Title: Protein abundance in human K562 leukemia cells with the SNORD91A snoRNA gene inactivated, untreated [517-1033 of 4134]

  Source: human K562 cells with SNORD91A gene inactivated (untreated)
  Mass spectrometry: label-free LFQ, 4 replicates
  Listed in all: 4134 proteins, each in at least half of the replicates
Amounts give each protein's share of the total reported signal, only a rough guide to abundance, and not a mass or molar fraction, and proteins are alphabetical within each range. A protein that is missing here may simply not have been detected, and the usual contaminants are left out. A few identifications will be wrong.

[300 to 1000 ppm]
gene,protein name
ALDH4A1,"Delta-1-pyrroline-5-carboxylate dehydrogenase, mitochondrial"
ATP6V1A,V-type proton ATPase catalytic subunit A
BLMH,Bleomycin hydrolase
CAND1,Cullin-associated NEDD8-dissociated protein 1
CBS,Cystathionine beta-synthase
CDC37,Hsp90 co-chaperone Cdc37
CHORDC1,Cysteine and histidine-rich domain-containing protein 1
DDOST,Dolichyl-diphosphooligosaccharide--protein glycosyltransferase 48 kDa subunit
DIAPH1,Protein diaphanous homolog 1
EFTUD2,116 kDa U5 small nuclear ribonucleoprotein component
EIF3A,Eukaryotic translation initiation factor 3 subunit A
EIF4A3,Eukaryotic initiation factor 4A-III
EIF5,Eukaryotic translation initiation factor 5
ESYT1,Extended synaptotagmin-1
FARSA,Phenylalanine--tRNA ligase alpha subunit
FTL,Ferritin light chain
GATD3,"Glutamine amidotransferase-like class 1 domain-containing protein 3, mitochondrial"
GCN1,Stalled ribosome sensor GCN1
GLO1,Lactoylglutathione lyase
HADH,"Hydroxyacyl-coenzyme A dehydrogenase, mitochondrial"
HADHB,"Trifunctional enzyme subunit beta, mitochondrial"
HSPH1,Heat shock protein 105 kDa
IMMT,MICOS complex subunit MIC60
KRT19,"Keratin, type I cytoskeletal 19"
LAP3,Cytosol aminopeptidase
LUC7L2,Putative RNA-binding protein Luc7-like 2
MAGOHB,Protein mago nashi homolog 2
MAP4,Microtubule-associated protein 4
MCM3,DNA replication licensing factor MCM3
MT-CO2,Cytochrome c oxidase subunit 2
MTPN,Myotrophin
MYL4,Myosin light chain 4
MYO18B,Unconventional myosin-XVIIIb
NANS,N-acetylneuraminate-9-phosphate synthase
NMT1,Glycylpeptide N-tetradecanoyltransferase 1
PABPC4,Polyadenylate-binding protein
PDLIM1,PDZ and LIM domain protein 1
PPIF,"Peptidyl-prolyl cis-trans isomerase F, mitochondrial"
PPP1CA,Serine/threonine-protein phosphatase PP1-alpha catalytic subunit
PSMB7,Proteasome subunit beta type-7
PSMC5,26S proteasome regulatory subunit 8
PSMD4,26S proteasome non-ATPase regulatory subunit 4
RAD23A,UV excision repair protein RAD23 homolog A
RAD23B,UV excision repair protein RAD23 homolog B
RARS1,"Arginine--tRNA ligase, cytoplasmic"
RBM39,RNA-binding protein 39
RCC1,Regulator of chromosome condensation
RPL32,Large ribosomal subunit protein eL32
RPL36A,Large ribosomal subunit protein eL42
RTN3,Reticulon-3
SF3B3,Splicing factor 3B subunit 3
SNRNP70,U1 small nuclear ribonucleoprotein 70 kDa
SNU13,NHP2-like protein 1
SRP9,Signal recognition particle 9 kDa protein
SRSF9,Serine/arginine-rich splicing factor 9
STRAP,Serine-threonine kinase receptor-associated protein
TOP1,DNA topoisomerase 1
TRA2B,Transformer-2 protein homolog beta
TXNDC17,Thioredoxin domain-containing protein 17
VASP,Vasodilator-stimulated phosphoprotein
WDR12,Ribosome biogenesis protein WDR12

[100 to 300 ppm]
gene,protein
ABCF1,ATP-binding cassette sub-family F member 1
ABCF2,ATP-binding cassette sub-family F member 2
ABHD14B,Putative protein-lysine deacylase ABHD14B
ACADVL,"Very long-chain specific acyl-CoA dehydrogenase, mitochondrial"
ACIN1,Apoptotic chromatin condensation inducer in the nucleus
ACOT13,Acyl-coenzyme A thioesterase 13
ACOT7,Cytosolic acyl coenzyme A thioester hydrolase
ACSL3,Fatty acid CoA ligase Acsl3
ACTR1A,Alpha-centractin
ACTR2,Actin-related protein 2
ACTR3,Actin-related protein 3
ADRM1,Proteasomal ubiquitin receptor ADRM1
ADSL,Adenylosuccinate lyase
ADSS2,Adenylosuccinate synthetase isozyme 2
AGK,"Acylglycerol kinase, mitochondrial"
AHNAK,Neuroblast differentiation-associated protein AHNAK
AIFM1,"Apoptosis-inducing factor 1, mitochondrial"
AIMP1,Aminoacyl tRNA synthase complex-interacting multifunctional protein 1
AKR1C1,Aldo-keto reductase family 1 member C1
AKR7A2,Aflatoxin B1 aldehyde reductase member 2
ALDOC,Fructose-bisphosphate aldolase C
ANK1,Ankyrin-1
ANP32E,Acidic leucine-rich nuclear phosphoprotein 32 family member E
ANXA5,Annexin A5
ANXA7,Annexin A7
AP1B1,AP-1 complex subunit beta-1
AP2A1,AP-2 complex subunit alpha-1
AP2B1,AP-2 complex subunit beta
APEH,Acylamino-acid-releasing enzyme
APEX1,DNA repair nuclease/redox regulator APEX1
API5,Apoptosis inhibitor 5
ARCN1,Coatomer subunit delta
ARF4,ADP-ribosylation factor 4
ARHGEF2,Rho guanine nucleotide exchange factor 2
ARL2,ADP-ribosylation factor-like protein 2
ARL8B,ADP-ribosylation factor-like protein 8B
ARPC1B,Actin-related protein 2/3 complex subunit 1B
ARPC2,Actin-related protein 2/3 complex subunit 2
ASH2L,Set1/Ash2 histone methyltransferase complex subunit ASH2
ATAD3A,ATPase family AAA domain-containing protein 3A
ATP1B3,Sodium/potassium-transporting ATPase subunit beta-3
ATP2A2,Sarcoplasmic/endoplasmic reticulum calcium ATPase 2
ATP5F1EP2/ATP5F1E,"ATP synthase subunit epsilon-like protein, mitochondrial"
ATP5PO,"ATP synthase peripheral stalk subunit OSCP, mitochondrial"
ATP6V1B2,"V-type proton ATPase subunit B, brain isoform"
BAG2,BAG family molecular chaperone regulator 2
BARGIN,Bargin
BCAT1,"Branched-chain-amino-acid aminotransferase, cytosolic"
BCL2L13,Bcl-2-like protein 13
BLVRA,Biliverdin reductase A
BSG,Basigin
BUB3,Mitotic checkpoint protein BUB3
BZW1,eIF5-mimic protein 2
BZW2,eIF5-mimic protein 1
CA8,Carbonic anhydrase-related protein
CAD,Multifunctional protein CAD
CALU,Calumenin
CAPN1,Calpain-1 catalytic subunit
CAPNS1,Calpain small subunit 1
CARM1,Histone-arginine methyltransferase CARM1
CARS1,"Cysteine--tRNA ligase, cytoplasmic"
CAT,Catalase
CAVIN1,Caveolae-associated protein 1
CCAR2,Cell cycle and apoptosis regulator protein 2
CD63,CD63 antigen
CDC34,Ubiquitin-conjugating enzyme E2 R1
CDC42,Cell division control protein 42 homolog
CERS2,Ceramide synthase 2
CHCHD3,MICOS complex subunit MIC19
CHD4,Chromodomain-helicase-DNA-binding protein 4
CHP1,Calcineurin B homologous protein 1
CIAPIN1,Anamorsin
CISD1,CDGSH iron-sulfur domain-containing protein 1
CNBP,CCHC-type zinc finger nucleic acid binding protein
CNDP2,Cytosolic non-specific dipeptidase
CNN2,Calponin-2
COPA,Coatomer subunit alpha
COPB1,Coatomer subunit beta
COPB2,Coatomer subunit beta'
CORO1B,Coronin-1B
COX4I1,"Cytochrome c oxidase subunit 4 isoform 1, mitochondrial"
COX5A,"Cytochrome c oxidase subunit 5A, mitochondrial"
CPOX,"Oxygen-dependent coproporphyrinogen-III oxidase, mitochondrial"
CPSF7,Cleavage and polyadenylation specificity factor subunit 7
CRYZ,Quinone oxidoreductase
CSDE1,Cold shock domain-containing protein E1
CSNK2A1/CSNK2A3,Casein kinase II subunit alpha
CSNK2B,Casein kinase II subunit beta
CTPS1,CTP synthase 1
CTSC,Dipeptidyl peptidase 1
CTSD,Cathepsin D
CTSZ,Cathepsin Z
CUTA,Protein CutA
CYB5B,Cytochrome b5 type B
CYB5R3,NADH-cytochrome b5 reductase 3
CYC1,"Cytochrome c1, heme protein, mitochondrial"
CYRIB,CYFIP-related Rac1 interactor B
CZIB,CXXC motif containing zinc binding protein
DCTN5,Dynactin subunit 5
DDB1,DNA damage-binding protein 1
DDT/DDTL,D-dopachrome decarboxylase
DDX18,ATP-dependent RNA helicase DDX18
DDX39A,ATP-dependent RNA helicase DDX39A
DDX46,Probable ATP-dependent RNA helicase DDX46
DDX6,Probable ATP-dependent RNA helicase DDX6
DHCR7,7-dehydrocholesterol reductase
DHX15,ATP-dependent RNA helicase DHX15
DNAJA1,DnaJ homolog subfamily A member 1
DNAJA2,DnaJ homolog subfamily A member 2
DNAJC11,DnaJ homolog subfamily C member 11
DNAJC8,DnaJ homolog subfamily C member 8
DNAJC9,DnaJ homolog subfamily C member 9
DPH5,Diphthine methyl ester synthase
DPP3,Dipeptidyl peptidase 3
DRG1,Developmentally-regulated GTP-binding protein 1
DSTN,Destrin
DYNC1H1,Cytoplasmic dynein 1 heavy chain 1
EBNA1BP2,Probable rRNA-processing protein EBP2
ECHS1,"Enoyl-CoA hydratase, mitochondrial"
EDC4,Enhancer of mRNA-decapping protein 4
EEF1E1,Eukaryotic translation elongation factor 1 epsilon-1
EHD1,EH domain-containing protein 1
EHMT1,Histone-lysine N-methyltransferase EHMT1
EIF1AX/EIF1AY,"Eukaryotic translation initiation factor 1A, X-chromosomal"
EIF2B3,Translation initiation factor eIF2B subunit gamma
EIF2S2,Eukaryotic translation initiation factor 2 subunit 2
EIF3C/EIF3CL,Eukaryotic translation initiation factor 3 subunit C
EIF3D,Eukaryotic translation initiation factor 3 subunit D
EIF3E,Eukaryotic translation initiation factor 3 subunit E
EIF3F,Eukaryotic translation initiation factor 3 subunit F
EIF3H,Eukaryotic translation initiation factor 3 subunit H
EIF3J,Eukaryotic translation initiation factor 3 subunit J
EIF3K,Eukaryotic translation initiation factor 3 subunit K
EIF3L,Eukaryotic translation initiation factor 3 subunit L
EIF4A2,Eukaryotic initiation factor 4A-II
EIF4E,Eukaryotic translation initiation factor 4E
EIF5B,Eukaryotic translation initiation factor 5B
ELOB,Elongin-B
EMD,Emerin
ENO2,Gamma-enolase
EPB41,Protein 4.1
EPPK1,Epiplakin
FAF1,FAS-associated factor 1
FAH,Fumarylacetoacetase
FAHD2A,"Oxaloacetate tautomerase FAHD2A, mitochondrial"
FARSB,Phenylalanine--tRNA ligase beta subunit
FCGR2A/FCGR2C,Low affinity immunoglobulin gamma Fc region receptor II-a
FDPS,Farnesyl pyrophosphate synthase
FKBP3,Peptidyl-prolyl cis-trans isomerase FKBP3
FKBP5,Peptidyl-prolyl cis-trans isomerase FKBP5
FTH1,Ferritin heavy chain
FUBP3,Far upstream element-binding protein 3
FXR1,RNA-binding protein FXR1
GALE,UDP-glucose 4-epimerase
GFM1,"Elongation factor G, mitochondrial"
GFPT1,Glutamine--fructose-6-phosphate aminotransferase [isomerizing] 1
GGCT,Gamma-glutamylcyclotransferase
GHITM,Growth hormone-inducible transmembrane protein
GLOD4,Glyoxalase domain-containing protein 4
GLUD1,"Glutamate dehydrogenase 1, mitochondrial"
GNAI3,Guanine nucleotide-binding protein G(i) subunit alpha-3
GNB2,Guanine nucleotide-binding protein G(I)/G(S)/G(T) subunit beta-2
GPAA1,GPI-anchor transamidase component GPAA1
GRB2,Growth factor receptor-bound protein 2
GRSF1,G-rich sequence factor 1
GSN,Gelsolin
GSPT1,Eukaryotic peptide chain release factor GTP-binding subunit ERF3A
GSS,Glutathione synthetase
GTF2I,General transcription factor II-I
GTPBP4,GTP-binding protein 4
H1-10,Histone H1.10
H2AC6/H2AC25/H2AC4,Histone H2A type 1-C
HACD3,Very-long-chain (3R)-3-hydroxyacyl-CoA dehydratase 3
HARS1,"Histidine--tRNA ligase, cytoplasmic"
HCFC1,Host cell factor 1
HEMGN,Hemogen
HMGB3,High mobility group protein B3
HMGN2/HMGN3,Non-histone chromosomal protein HMG-17
HNRNPUL2,Heterogeneous nuclear ribonucleoprotein U-like protein 2
HP1BP3,Heterochromatin protein 1-binding protein 3
HPRT1,Hypoxanthine-guanine phosphoribosyltransferase
IDH2,"Isocitrate dehydrogenase [NADP], mitochondrial"
IDH3A,"Isocitrate dehydrogenase [NAD] subunit alpha, mitochondrial"
IGF2BP3,Insulin-like growth factor 2 mRNA-binding protein 3
INCENP,Inner centromere protein
IPO11,Importin-11
IPO7,Importin-7
IQGAP1,Ras GTPase-activating-like protein IQGAP1
ISOC1,Isochorismatase domain-containing protein 1
ISYNA1,Inositol-3-phosphate synthase 1
KDM1A,Lysine-specific histone demethylase 1A
KIF2C,Kinesin-like protein KIF2C
KIF5B,Kinesin-1 heavy chain
KIFC1,Kinesin-like protein KIFC1
LAMP1,Lysosome-associated membrane glycoprotein 1
LAMP2,Lysosome-associated membrane glycoprotein 2
LASP1,LIM and SH3 domain protein 1
LMAN1,Protein ERGIC-53
LMAN2,Vesicular integral-membrane protein VIP36
LRRC47,Leucine-rich repeat-containing protein 47
LSM2,U6 snRNA-associated Sm-like protein LSm2
LTA4H,Leukotriene A-4 hydrolase
LUC7L3,Luc7-like protein 3
LYAR,Cell growth-regulating nucleolar protein
LYPLA1,Acyl-protein thioesterase 1
MAP1LC3B/MAP1LC3B2/MAP1LC3A,Microtubule-associated protein 1 light chain 3 beta
MAPK1,Mitogen-activated protein kinase 1
MARCKSL1,MARCKS-related protein
MKI67,Proliferation marker protein Ki-67
MOB1A,MOB kinase activator 1A
MRTO4,mRNA turnover protein 4 homolog
MSH2,DNA mismatch repair protein Msh2
MTA2,Metastasis-associated protein MTA2
MTCH2,Mitochondrial carrier homolog 2
MTHFD1,"C-1-tetrahydrofolate synthase, cytoplasmic"
MTREX,Exosome RNA helicase MTR4
MYH10,Myosin-10
MYH9,Myosin-9
MYL12A/MYL12B/MYL9,Myosin regulatory light chain 12A
MYL6,Myosin light polypeptide 6
NAA10,N-alpha-acetyltransferase 10
NAA15,"N-alpha-acetyltransferase 15, NatA auxiliary subunit"
NAP1L4,Nucleosome assembly protein 1-like 4
NAT10,RNA cytidine acetyltransferase
NCAPD2,Condensin complex subunit 1
NCBP1,Nuclear cap-binding protein subunit 1
NDUFS2,"NADH dehydrogenase [ubiquinone] iron-sulfur protein 2, mitochondrial"
NEDD8,Ubiquitin-like protein NEDD8
NOLC1,Nucleolar and coiled-body phosphoprotein 1
NOP2,28S rRNA (cytosine(4447)-C(5))-methyltransferase
NOP58,Nucleolar protein 58
NPEPPS,Puromycin-sensitive aminopeptidase
NPM3,Nucleoplasmin-3
NRDC,Nardilysin
NSFL1C,NSFL1 cofactor p47
NSUN2,RNA cytosine C(5)-methyltransferase NSUN2
NUDT21,Cleavage and polyadenylation specificity factor subunit 5
NUDT5,ADP-sugar pyrophosphatase
NUP210,Nuclear pore membrane glycoprotein 210
NUP214,Nuclear pore complex protein Nup214
NUP43,Nucleoporin Nup43
NUP54,Nucleoporin p54
NUP62,Nuclear pore glycoprotein p62
NUP93,Nuclear pore complex protein Nup93
NUTF2,Nuclear transport factor 2
OSTC,Oligosaccharyltransferase complex subunit OSTC
P4HA1,Prolyl 4-hydroxylase subunit alpha-1
PABPN1,Polyadenylate-binding protein 2
PAFAH1B2,Platelet-activating factor acetylhydrolase IB subunit alpha2
PAFAH1B3,Platelet-activating factor acetylhydrolase IB subunit alpha1
PAK2,Serine/threonine-protein kinase PAK 2
PCNP,PEST proteolytic signal-containing nuclear protein
PDAP1,28 kDa heat- and acid-stable phosphoprotein
PDCD6,Programmed cell death protein 6
PDHB,"Pyruvate dehydrogenase E1 component subunit beta, mitochondrial"
PDLIM5,PDZ and LIM domain protein 5
PFAS,Phosphoribosylformylglycinamidine synthase
PFKL,"ATP-dependent 6-phosphofructokinase, liver type"
PFKP,"ATP-dependent 6-phosphofructokinase, platelet type"
PGAM5,"Serine/threonine-protein phosphatase PGAM5, mitochondrial"
PHGDH,D-3-phosphoglycerate dehydrogenase
PHPT1,14 kDa phosphohistidine phosphatase
PI4K2A,Phosphatidylinositol 4-kinase type 2-alpha
PLCD1,"1-phosphatidylinositol 4,5-bisphosphate phosphodiesterase delta-1"
PLEKHA5,Pleckstrin homology domain-containing family A member 5
PLIN3,Perilipin-3
PMPCA,Mitochondrial-processing peptidase subunit alpha
PNN,Pinin
POLA1,DNA polymerase alpha catalytic subunit
POLR2H,"DNA-directed RNA polymerases I, II, and III subunit RPABC3"
PPAT,Amidophosphoribosyltransferase
PPID,Peptidyl-prolyl cis-trans isomerase D
PPIH,Peptidyl-prolyl cis-trans isomerase H
PPIL1,Peptidyl-prolyl cis-trans isomerase-like 1
PPM1F,Protein phosphatase 1F
PPM1G,Protein phosphatase 1G
PPOX,Protoporphyrinogen oxidase
PPP1CC,Serine/threonine-protein phosphatase PP1-gamma catalytic subunit
PPP2R2A,Serine/threonine-protein phosphatase 2A 55 kDa regulatory subunit B alpha isoform
PPP6C,Serine/threonine-protein phosphatase 6 catalytic subunit
PPWD1,Peptidylprolyl isomerase domain and WD repeat-containing protein 1
PRKAR2B,cAMP-dependent protein kinase type II-beta regulatory subunit
PRPF40A,Pre-mRNA-processing factor 40 homolog A
PRPS1,Ribose-phosphate pyrophosphokinase 1
PSIP1,PC4 and SFRS1-interacting protein
PSMC3,26S proteasome regulatory subunit 6A
PSMC4,26S proteasome regulatory subunit 6B
PSMC6,26S proteasome regulatory subunit 10B
PSMD1,26S proteasome non-ATPase regulatory subunit 1
PSMD13,26S proteasome non-ATPase regulatory subunit 13
PSMD6,26S proteasome non-ATPase regulatory subunit 6
PSMD7,26S proteasome non-ATPase regulatory subunit 7
PSMD8,26S proteasome non-ATPase regulatory subunit 8
PSMG1,Proteasome assembly chaperone 1
PSPC1,Paraspeckle component 1
PTBP3,Polypyrimidine tract-binding protein 3
PUF60,Poly(U)-binding-splicing factor PUF60
PYCR1,"Pyrroline-5-carboxylate reductase 1, mitochondrial"
PYCR2,Pyrroline-5-carboxylate reductase 2
QARS1,Glutamine--tRNA ligase
QPRT,Nicotinate-nucleotide pyrophosphorylase [carboxylating]
RAB10,Ras-related protein Rab-10
RAB14,Ras-related protein Rab-14
RAB1B,Ras-related protein Rab-1B
RAB27A,Ras-related protein Rab-27A
RAB2A,Ras-related protein Rab-2A
RAB5C,Ras-related protein Rab-5C
RAC1,Ras-related C3 botulinum toxin substrate 1
RAC2,Ras-related C3 botulinum toxin substrate 2
RAE1,mRNA export factor RAE1
RANGAP1,Ran GTPase-activating protein 1
RAVER1,Ribonucleoprotein PTB-binding 1
RBM3,RNA-binding protein 3
RBM8A,RNA-binding protein 8A
REPS1,RalBP1-associated Eps domain-containing protein 1
RFC2,Replication factor C subunit 2
RHAG,Ammonium transporter Rh type A
RNF213,E3 ubiquitin-protein ligase RNF213
RNH1,Ribonuclease inhibitor
RNPEP,Aminopeptidase B
RNPS1,RNA-binding protein with serine-rich domain 1
RO60,RNA-binding protein RO60
RPA1,Replication protein A 70 kDa DNA-binding subunit
RPA2,Replication protein A 32 kDa subunit
RPA3,Replication protein A 14 kDa subunit
RPL38,Large ribosomal subunit protein eL38
RPS29,Small ribosomal subunit protein uS14
RRM1,Ribonucleoside-diphosphate reductase large subunit
RRP9,U3 small nucleolar RNA-interacting protein 2
RTN4,Reticulon-4
SAFB,Scaffold attachment factor B1
SAMSN1,SAM domain-containing protein SAMSN-1
SARNP,SAP domain-containing ribonucleoprotein
SDF2L1,Stromal cell-derived factor 2-like protein 1
SDHA,"Succinate dehydrogenase [ubiquinone] flavoprotein subunit, mitochondrial"
SDHB,"Succinate dehydrogenase [ubiquinone] iron-sulfur subunit, mitochondrial"
SEC13,Protein SEC13 homolog
SEC24C,Protein transport protein Sec24C
SEC31A,Protein transport protein Sec31A
SEC61A1,Protein transport protein Sec61 subunit alpha isoform 1
SEPTIN11,Septin-11
SEPTIN2,Septin-2
SEPTIN7,Septin-7
SERPINB1,Leukocyte elastase inhibitor
SERPINB9,Serpin B9
SF1,Splicing factor 1
SF3A1,Splicing factor 3A subunit 1
SF3A2,Splicing factor 3A subunit 2
SF3A3,Splicing factor 3A subunit 3
SF3B1,Splicing factor 3B subunit 1
SF3B2,Splicing factor 3B subunit 2
SH3BGRL3,SH3 domain-binding glutamic acid-rich-like protein 3
SLC16A1,Monocarboxylate transporter 1
SLC25A11,Mitochondrial 2-oxoglutarate/malate carrier protein
SLC25A13,"Electrogenic aspartate/glutamate antiporter SLC25A13, mitochondrial"
SLC2A1,"Solute carrier family 2, facilitated glucose transporter member 1"
SLC33A1,Acetyl-coenzyme A transporter 1
SLIRP,"SRA stem-loop-interacting RNA-binding protein, mitochondrial"
SMARCA5,SWI/SNF-related matrix-associated actin-dependent regulator of chromatin subfamily A member 5
SMCHD1,Structural maintenance of chromosomes flexible hinge domain-containing protein 1
SMS,Spermine synthase
SNRNP200,U5 small nuclear ribonucleoprotein 200 kDa helicase
SNRNP40,U5 small nuclear ribonucleoprotein 40 kDa protein
SNRPA,U1 small nuclear ribonucleoprotein A
SNRPA1,U2 small nuclear ribonucleoprotein A'
SNRPB2,U2 small nuclear ribonucleoprotein B''
SNRPC,U1 small nuclear ribonucleoprotein C
SNRPE,Small nuclear ribonucleoprotein E
SNRPG,Small nuclear ribonucleoprotein G
SNW1,SNW domain-containing protein 1
SNX1,Sorting nexin-1
SNX9,Sorting nexin-9
SOD2,"Superoxide dismutase [Mn], mitochondrial"
SORD,Sorbitol dehydrogenase
SPCS3,Signal peptidase complex subunit 3
SPN,Leukosialin
SRPK1,SRSF protein kinase 1
SRRM1,Serine/arginine repetitive matrix protein 1
SRRM2,Serine/arginine repetitive matrix protein 2
SRRT,Serrate RNA effector molecule homolog
SRSF10,Serine/arginine-rich splicing factor 10
SRSF11,Serine/arginine-rich splicing factor 11
SSR1,Translocon-associated protein subunit alpha
SSR4,Translocon-associated protein subunit delta
SSRP1,FACT complex subunit SSRP1
SSU72,RNA polymerase II subunit A C-terminal domain phosphatase SSU72
STK24,Serine/threonine-protein kinase 24
STT3A,Dolichyl-diphosphooligosaccharide--protein glycosyltransferase subunit STT3A
SUGP2,SURP and G-patch domain-containing protein 2
SUGT1,Protein SGT1 homolog
SUMO1/SUMO1P1,Small ubiquitin-related modifier 1
SUPT16H,FACT complex subunit SPT16
SURF4,Surfeit locus protein 4
TAF15,TATA-binding protein-associated factor 2N
TCEA1,Transcription elongation factor A protein 1
TCOF1,Treacle protein
TECR,Very-long-chain enoyl-CoA reductase
TFG,Protein TFG
TGM2,Protein-glutamine gamma-glutamyltransferase 2
THEMIS2,Protein THEMIS2
THRAP3,Thyroid hormone receptor-associated protein 3
TIA1,Cytotoxic granule associated RNA binding protein TIA1
TIMM44,Mitochondrial import inner membrane translocase subunit TIM44
TIMM50,Mitochondrial import inner membrane translocase subunit TIM50
TMED10,Transmembrane emp24 domain-containing protein 10
TMED9,Transmembrane emp24 domain-containing protein 9
TMX1,Thioredoxin-related transmembrane protein 1
TNPO1,Transportin-1
TOMM40,Mitochondrial import receptor subunit TOM40 homolog
TOP2B,DNA topoisomerase 2-beta
TPR,Nucleoprotein TPR
TRA2A,Transformer-2 protein homolog alpha
TSN,Translin
TSR1,Pre-rRNA-processing protein TSR1 homolog
TTC1,Tetratricopeptide repeat protein 1
TTLL12,Tubulin--tyrosine ligase-like protein 12
TUBA4A,Tubulin alpha-4A chain
TUBB2A,Tubulin beta-2A chain
TUBGCP4,Gamma-tubulin complex component 4
TXNDC5,Thioredoxin domain-containing protein 5
TXNRD1,"Thioredoxin reductase 1, cytoplasmic"
U2SURP,U2 snRNP-associated SURP motif-containing protein
UBA2,SUMO-activating enzyme subunit 2
UBA6,Ubiquitin-like modifier-activating enzyme 6
UBAC1,Ubiquitin-associated domain-containing protein 1
UBAP2L,Ubiquitin-associated protein 2-like
UBE2K,Ubiquitin-conjugating enzyme E2 K
UBE2M,NEDD8-conjugating enzyme Ubc12
UBQLN1,Ubiquilin-1
UBR4,E3 ubiquitin-protein ligase UBR4
UBXN1,UBX domain-containing protein 1
UCHL5,Ubiquitin carboxyl-terminal hydrolase isozyme L5
UPF1,Regulator of nonsense transcripts 1
UQCRC1,"Cytochrome b-c1 complex subunit 1, mitochondrial"
UQCRFS1/UQCRFS1P1,"Cytochrome b-c1 complex subunit Rieske, mitochondrial"
USP10,Ubiquitin carboxyl-terminal hydrolase 10
USP39,Ubiquitin carboxyl-terminal hydrolase 39
USP48,Ubiquitin carboxyl-terminal hydrolase 48
USP5,Ubiquitin carboxyl-terminal hydrolase 5
USP7,Ubiquitin carboxyl-terminal hydrolase 7
UTP18,U3 small nucleolar RNA-associated protein 18 homolog
VAPB,Vesicle-associated membrane protein-associated protein B/C
VAT1,Synaptic vesicle membrane protein VAT-1 homolog
VPS26A,Vacuolar protein sorting-associated protein 26A
VPS29,Vacuolar protein sorting-associated protein 29
VPS35,Vacuolar protein sorting-associated protein 35
VRK1,Serine/threonine-protein kinase VRK1
XPO5,Exportin-5
YES1,Tyrosine-protein kinase Yes
YTHDF2,YTH domain-containing family protein 2
YWHAB,14-3-3 protein beta/alpha
YWHAH,14-3-3 protein eta
ZC3H15,Zinc finger CCCH domain-containing protein 15
ZFR,Zinc finger RNA-binding protein
ZFYVE19,Abscission/NoCut checkpoint regulator
ZNF207,BUB3-interacting and GLEBS motif-containing protein ZNF207